deoC, Deoxyribose-phosphate aldolase, Proteus mirabilis

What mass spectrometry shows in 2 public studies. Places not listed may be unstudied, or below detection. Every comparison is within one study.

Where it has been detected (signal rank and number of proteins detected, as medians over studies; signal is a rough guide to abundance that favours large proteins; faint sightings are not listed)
• biofilm (Proteus mirabilis with Escherichia coli) [rank 340 of 5300 (1 study)]
• biofilm (Proteus mirabilis with Escherichia coli with Enterococcus faecalis) [rank 380 of 5700 (1 study)]
• biofilm (Proteus mirabilis with Enterococcus faecalis) [rank 440 of 5000 (1 study)]
• cultured cells [rank 850 of 1700 (1 study)]